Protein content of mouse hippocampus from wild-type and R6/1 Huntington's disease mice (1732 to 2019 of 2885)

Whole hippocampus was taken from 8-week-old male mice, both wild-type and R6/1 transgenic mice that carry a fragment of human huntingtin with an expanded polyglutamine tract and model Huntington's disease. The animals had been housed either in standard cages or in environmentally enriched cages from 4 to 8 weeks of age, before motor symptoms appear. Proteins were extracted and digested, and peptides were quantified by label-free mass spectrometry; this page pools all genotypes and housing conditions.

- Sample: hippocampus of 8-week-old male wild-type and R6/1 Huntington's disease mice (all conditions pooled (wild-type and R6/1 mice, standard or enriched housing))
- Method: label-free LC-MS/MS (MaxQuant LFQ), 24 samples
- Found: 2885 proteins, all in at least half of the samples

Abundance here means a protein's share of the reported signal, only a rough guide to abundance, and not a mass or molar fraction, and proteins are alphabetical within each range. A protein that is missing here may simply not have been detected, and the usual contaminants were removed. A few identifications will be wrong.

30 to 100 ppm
- Abhd6 (Monoacylglycerol lipase ABHD6)
- Acad8 (Isobutyryl-CoA dehydrogenase, mitochondrial)
- Acyp2 (Acylphosphatase-2)
- Adprh (ADP-ribosylhydrolase ARH1)
- Ap3s1 (AP-3 complex subunit sigma-1)
- Api5 (Apoptosis inhibitor 5)
- Aplp1 (Amyloid beta precursor like protein 1)
- Aprt (Adenine phosphoribosyltransferase)
- Armc6 (Armadillo repeat-containing protein 6)
- Asap1 (Arf-GAP with SH3 domain, ANK repeat and PH domain-containing protein 1)
- Bcs1l (Mitochondrial chaperone BCS1)
- Bola2 (BolA-like protein 2)
- Brsk2 (Serine/threonine-protein kinase BRSK2)
- Bub3 (Mitotic checkpoint protein BUB3)
- Cacnb1 (Voltage-dependent L-type calcium channel subunit beta-1)
- Calu (Calumenin)
- Cd82 (CD82 antigen)
- Cep170b (Centrosomal protein of 170 kDa protein B)
- Clint1 (Clathrin interactor 1)
- Cmpk2 (UMP-CMP kinase 2, mitochondrial)
- Coasy (Bifunctional coenzyme A synthase)
- Comtd1 (Catechol O-methyltransferase domain-containing protein 1)
- Cope (Coatomer subunit epsilon)
- Cox7a2 (Cytochrome c oxidase subunit 7A2, mitochondrial)
- Cpne1 (Copine-1)
- Cul1 (Cullin-1)
- Cul2 (Cullin-2)
- Cyth2 (Cytohesin-2)
- Dlgap3 (Disks large-associated protein 3)
- Eif3d (Eukaryotic translation initiation factor 3 subunit D)
- Eif3h (Eukaryotic translation initiation factor 3 subunit H)
- Eif4g2 (Eukaryotic translation initiation factor 4 gamma 2)
- Elp1 (Elongator complex protein 1)
- Ephx2 (Bifunctional epoxide hydrolase 2)
- Erc1 (ELKS/Rab6-interacting/CAST family member 1)
- Ethe1 (Persulfide dioxygenase ETHE1, mitochondrial)
- Exoc1 (Exocyst complex component 1)
- Exoc8 (Exocyst complex component 8)
- Fah (Fumarylacetoacetase)
- Fam98b (Protein FAM98B)
- Flna (Filamin-A)
- Fubp1 (Far upstream element-binding protein 1)
- Fxr1 (RNA-binding protein FXR1)
- Gak (Cyclin-G-associated kinase)
- Gnpda1 (Glucosamine-6-phosphate deaminase 1)
- Grm7 (Metabotropic glutamate receptor 7)
- Grn (Progranulin)
- Hapln4 (Hyaluronan and proteoglycan link protein 4)
- Hint3 (Adenosine 5'-monophosphoramidase HINT3)
- Hnrnpul1 (Heterogeneous nuclear ribonucleoprotein U-like protein 1)
- Hpcal1 (Hippocalcin-like protein 1)
- Hycc2 (Hyccin 2)
- Irgq (Immunity-related GTPase family Q protein)
- Itgav (Integrin alpha-V)
- Kifbp (KIF-binding protein)
- Kpna4 (Importin subunit alpha-3)
- Kpna6 (Importin subunit alpha-7)
- Ktn1 (Kinectin)
- Lman2 (Vesicular integral-membrane protein VIP36)
- Lrrc4b (Leucine-rich repeat-containing protein 4B)
- Mdp1 (Magnesium-dependent phosphatase 1)
- Metap2 (Methionine aminopeptidase 2)
- Mlc1 (Membrane protein MLC1)
- Mlec (Malectin)
- Mlf2 (Myeloid leukemia factor 2)
- Mras (Ras-related protein M-Ras)
- Myh14 (Myosin-14)
- Nck2 (Cytoplasmic protein NCK2)
- Nf1 (Neurofibromin)
- Nipsnap3b (Protein NipSnap homolog 3B)
- Nnt (NAD(P) transhydrogenase, mitochondrial)
- Opalin (Opalin)
- Osbp (Oxysterol-binding protein 1)
- Padi2 (Protein-arginine deiminase type-2)
- Pak3 (Serine/threonine-protein kinase PAK 3)
- Pitpnm2 (Membrane-associated phosphatidylinositol transfer protein 2)
- Pkia (cAMP-dependent protein kinase inhibitor alpha)
- Plcxd3 (PI-PLC X domain-containing protein 3)
- Plpbp (Pyridoxal phosphate homeostasis protein)
- Ppp1r1b (Protein phosphatase 1 regulatory subunit 1B)
- Psme2 (Proteasome activator complex subunit 2)
- Ptgds (Prostaglandin-H2 D-isomerase)
- Ptpn23 (Tyrosine-protein phosphatase non-receptor type 23)
- Pycr3 (Pyrroline-5-carboxylate reductase 3)
- Rabl6 (Rab-like protein 6)
- Reep2 (Receptor expression-enhancing protein 2)
- Sdr39u1 (Epimerase family protein SDR39U1)
- Sh3bgrl2 (SH3 domain-binding glutamic acid-rich-like protein 2)
- Sh3gl1 (Endophilin-A2)
- Skt (Sickle tail protein)
- Slc24a2 (Sodium/potassium/calcium exchanger 2)
- Slc27a4 (Long-chain fatty acid transport protein 4)
- Smarcc2 (SWI/SNF complex subunit SMARCC2)
- Snx3 (Sorting nexin-3)
- Specc1 (Cytospin-B)
- Srsf5 (Serine/arginine-rich splicing factor 5)
- Stam (Signal transducing adapter molecule 1)
- Stk24 (Serine/threonine-protein kinase 24)
- Strip1 (Striatin-interacting protein 1)
- Syn3 (Synapsin-3)
- Thnsl1 (Threonine synthase-like 1)
- Timm50 (Mitochondrial import inner membrane translocase subunit TIM50)
- Tmx4 (Thioredoxin-related transmembrane protein 4)
- Tnpo3 (Transportin-3)
- Tsc22d1/Tsc22d2 (TSC22 domain family protein 1)
- Ttc7b (Tetratricopeptide repeat protein 7B)
- Uba5 (Ubiquitin-like modifier-activating enzyme 5)
- Ube2i (SUMO-conjugating enzyme UBC9)
- Vta1 (Vacuolar protein sorting-associated protein VTA1 homolog)
- Wdfy1 (WD repeat and FYVE domain-containing protein 1)

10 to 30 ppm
- Abhd16a (Phosphatidylserine lipase ABHD16A)
- Acap2 (Arf-GAP with coiled-coil, ANK repeat and PH domain-containing protein 2)
- Acot1 (Acyl-coenzyme A thioesterase 1)
- Acsl3 (Fatty acid CoA ligase Acsl3)
- Acss2 (Acetyl-coenzyme A synthetase, cytoplasmic)
- Actr10 (Actin-related protein 10)
- Adsl (Adenylosuccinate lyase)
- Afdn (Afadin)
- Ajm1 (Apical junction component 1 homolog)
- Akt3 (RAC-gamma serine/threonine-protein kinase)
- Ampd2 (AMP deaminase 2)
- Arcn1 (Coatomer subunit delta)
- Arf4 (ADP-ribosylation factor 4)
- Asns (Asparagine synthetase [glutamine-hydrolyzing])
- Atg3 (Ubiquitin-like-conjugating enzyme ATG3)
- Atp9a (Probable phospholipid-transporting ATPase IIA)
- Bag5 (BAG family molecular chaperone regulator 5)
- Bcas3 (BCAS3 microtubule associated cell migration factor)
- Bckdhb (2-oxoisovalerate dehydrogenase subunit beta, mitochondrial)
- Bri3bp (BRI3-binding protein)
- Camkk2 (Calcium/calmodulin-dependent protein kinase kinase 2)
- Camsap2 (Calmodulin-regulated spectrin-associated protein 2)
- Cars1 (Cysteine--tRNA ligase, cytoplasmic)
- Cat (Catalase)
- Ccdc47 (PAT complex subunit CCDC47)
- Cdh13 (Cadherin-13)
- Cdk14 (Cyclin-dependent kinase 14)
- Cep170 (Centrosomal protein of 170 kDa)
- Chgb (Secretogranin-1)
- Chm (Rab proteins geranylgeranyltransferase component A 1)
- Chp1 (Calcineurin B homologous protein 1)
- Ciapin1 (Anamorsin)
- Clasp1 (CLIP-associating protein 1)
- Clstn1 (Calsyntenin-1)
- Clvs1 (Clavesin-1)
- Cntn2 (Contactin-2)
- Crat (Carnitine O-acetyltransferase)
- Csnk1d (Casein kinase I isoform delta)
- Cst3 (Cystatin-C)
- Ctsl (Procathepsin L)
- Cuta (Protein CutA)
- Cyp46a1 (Cholesterol 24-hydroxylase)
- Dazap1 (DAZ-associated protein 1)
- Decr1 (2,4-dienoyl-CoA reductase [(3E)-enoyl-CoA-producing], mitochondrial)
- Dgke (Diacylglycerol kinase epsilon)
- Dgkh (Diacylglycerol kinase eta)
- Dhx15 (ATP-dependent RNA helicase DHX15)
- Dip2c (Dip2c protein)
- Dlgap4 (Disks large-associated protein 4)
- Dnajb11 (DnaJ homolog subfamily B member 11)
- Dnajc11 (DnaJ homolog subfamily C member 11)
- Dpp10 (Inactive dipeptidyl peptidase 10)
- Eftud2 (116 kDa U5 small nuclear ribonucleoprotein component)
- Eif3e (Eukaryotic translation initiation factor 3 subunit E)
- Eif3k (Eukaryotic translation initiation factor 3 subunit K)
- Eif4a3 (Eukaryotic initiation factor 4A-III)
- Eif6 (Eukaryotic translation initiation factor 6)
- Emd (Emerin)
- Enoph1 (Enolase-phosphatase E1)
- Ergic1 (Endoplasmic reticulum-Golgi intermediate compartment protein 1)
- Ewsr1 (RNA-binding protein EWS)
- Fgf12 (Fibroblast growth factor 12)
- Fxyd6 (FXYD domain-containing ion transport regulator 6)
- Gabrb3 (Gamma-aminobutyric acid receptor subunit beta-3)
- Gcdh (Glutaryl-CoA dehydrogenase, mitochondrial)
- Gdpd1 (Lysophospholipase D GDPD1)
- Ggct (Gamma-glutamylcyclotransferase)
- Glrx (Glutaredoxin-1)
- Gltp (Glycolipid transfer protein)
- Gng3 (Guanine nucleotide-binding protein G(I)/G(S)/G(O) subunit gamma-3)
- Gng7 (Guanine nucleotide-binding protein G(I)/G(S)/G(O) subunit gamma-7)
- Grcc10 (Protein C10)
- Grpel1 (GrpE protein homolog 1, mitochondrial)
- Gtpbp1 (GTP-binding protein 1)
- H1-2 (Histone H1.2)
- Hectd4 (HECT domain E3 ubiquitin protein ligase 4)
- Hmgcs1 (Hydroxymethylglutaryl-CoA synthase, cytoplasmic)
- Hnrnpdl (Heterogeneous nuclear ribonucleoprotein D-like)
- Hsd17b12 (Very-long-chain 3-oxoacyl-CoA reductase)
- Iba57 (Iron-sulfur cluster assembly factor IBA57, mitochondrial)
- Iqsec2 (IQ motif and SEC7 domain-containing protein 2)
- Itgb1 (Integrin beta-1)
- Jam3 (Junctional adhesion molecule C)
- Kcnj10 (ATP-sensitive inward rectifier potassium channel 10)
- Kiaa1671 (Uncharacterized protein KIAA1671)
- Kif3a (Kinesin-like protein KIF3A)
- Lamtor1 (Ragulator complex protein LAMTOR1)
- Lcmt1 (Leucine carboxyl methyltransferase 1)
- Lhpp (Phospholysine phosphohistidine inorganic pyrophosphate phosphatase)
- Lin7a (Protein lin-7 homolog A)
- Llgl1 (Lethal(2) giant larvae protein homolog 1)
- Lnpk (Endoplasmic reticulum junction formation protein lunapark)
- Lrrc57 (Leucine-rich repeat-containing protein 57)
- Map7d1 (MAP7 domain-containing protein 1)
- Mark3 (MAP/microtubule affinity-regulating kinase 3)
- Mccc1 (Methylcrotonoyl-CoA carboxylase subunit alpha, mitochondrial)
- Mri1 (Methylthioribose-1-phosphate isomerase)
- Mtfp1 (Mitochondrial fission process protein 1)
- Mtfr1l (Mitochondrial fission regulator 1-like)
- Mydgf (Myeloid-derived growth factor)
- Nans (N-acetylneuraminate-9-phosphate synthase)
- Ndufaf2 (NADH dehydrogenase [ubiquinone] 1 alpha subcomplex assembly factor 2)
- Nfu1 (NFU1 iron-sulfur cluster scaffold homolog, mitochondrial)
- Nherf2 (Na(+)/H(+) exchange regulatory cofactor NHE-RF2)
- Nln (Neurolysin, mitochondrial)
- Nras (GTPase NRas)
- Nudt11/Nudt10 (Diphosphoinositol polyphosphate phosphohydrolase 3-beta)
- Nudt2 (Bis(5'-nucleosyl)-tetraphosphatase [asymmetrical])
- Pabpn1 (Polyadenylate-binding protein 2)
- Pcyox1l (Prenylcysteine oxidase 1-like)
- Pdap1 (28 kDa heat- and acid-stable phosphoprotein)
- Pdpk1 (3-phosphoinositide-dependent protein kinase 1)
- Pfdn2 (Prefoldin subunit 2)
- Pgm3 (Phosphoacetylglucosamine mutase)
- Pip4k2a (Phosphatidylinositol 5-phosphate 4-kinase type-2 alpha)
- Pitpnc1 (Cytoplasmic phosphatidylinositol transfer protein 1)
- Pitrm1 (Presequence protease, mitochondrial)
- Plcl1 (Inactive phospholipase C-like protein 1)
- Ppp6r2 (Serine/threonine-protein phosphatase 6 regulatory subunit 2)
- Prkar1b (cAMP-dependent protein kinase type I-beta regulatory subunit)
- Prpsap1 (Phosphoribosyl pyrophosphate synthase-associated protein 1)
- Prrt3 (Proline-rich transmembrane protein 3)
- Psmd9 (26S proteasome non-ATPase regulatory subunit 9)
- Puf60 (Poly(U)-binding-splicing factor PUF60)
- Pycr2 (Pyrroline-5-carboxylate reductase 2)
- Rab11fip5 (Rab11 family-interacting protein 5)
- Rab23 (Ras-related protein Rab-23)
- Rab24 (Ras-related protein Rab-24)
- Rab8a (Ras-related protein Rab-8A)
- Rbbp7 (Histone-binding protein RBBP7)
- Rdh14 (Retinol dehydrogenase 14)
- Reps1 (RalBP1-associated Eps domain-containing protein 1)
- Rftn2 (Raftlin-2)
- Rheb (GTP-binding protein Rheb)
- Rpl38 (Large ribosomal subunit protein eL38)
- Rps28 (Small ribosomal subunit protein eS28)
- Rras2 (Ras-related protein R-Ras2)
- RSU1 (Ras suppressor protein 1)
- Sar1a (Small COPII coat GTPase SAR1A)
- Scg5 (Neuroendocrine protein 7B2)
- Scp2 (Sterol carrier protein 2)
- Serpinb6 (Serpin B6)
- Sf1 (Splicing factor 1)
- Sf3b3 (Splicing factor 3B subunit 3)
- Sh3gl3 (Endophilin-A3)
- Shroom2 (Protein Shroom2)
- Slc16a1 (Monocarboxylate transporter 1)
- Slc25a1 (Tricarboxylate transport protein, mitochondrial)
- Slc38a3 (Sodium-coupled neutral amino acid transporter 3)
- Slc44a1 (Choline transporter-like protein 1)
- Snap29 (Synaptosomal-associated protein 29)
- Srp68 (Signal recognition particle subunit SRP68)
- Srp72 (Signal recognition particle subunit SRP72)
- Srrm2 (Serine/arginine repetitive matrix protein 2)
- Stk39 (STE20/SPS1-related proline-alanine-rich protein kinase)
- Syne1 (Nesprin-1)
- Taco1 (Translational activator of cytochrome c oxidase 1)
- Tdrkh (Tudor and KH domain-containing protein)
- Tenm2 (Teneurin-2)
- Tenm4 (Teneurin-4)
- Tfrc (Transferrin receptor protein 1)
- Tln1 (Talin-1)
- Tmed10 (Transmembrane emp24 domain-containing protein 10)
- Tmem11 (Transmembrane protein 11, mitochondrial)
- Tmem132b (Transmembrane protein 132B)
- Tomm40 (Mitochondrial import receptor subunit TOM40 homolog)
- Tpp1 (Tripeptidyl-peptidase 1)
- Trim9 (E3 ubiquitin-protein ligase TRIM9)
- Trnt1 (CCA tRNA nucleotidyltransferase 1, mitochondrial)
- Txnrd2 (Thioredoxin reductase 2, mitochondrial)
- Uba2 (SUMO-activating enzyme subunit 2)
- Ube3a (Ubiquitin-protein ligase E3A)
- Vps50 (Syndetin)
- Vps53 (Vacuolar protein sorting-associated protein 53 homolog)
- Vti1a (Vesicle transport through interaction with t-SNAREs homolog 1A)
- Vwa5a (von Willebrand factor A domain-containing protein 5A)
- Wdr44 (WD repeat-containing protein 44)
- Wipi2 (WD repeat domain phosphoinositide-interacting protein 2)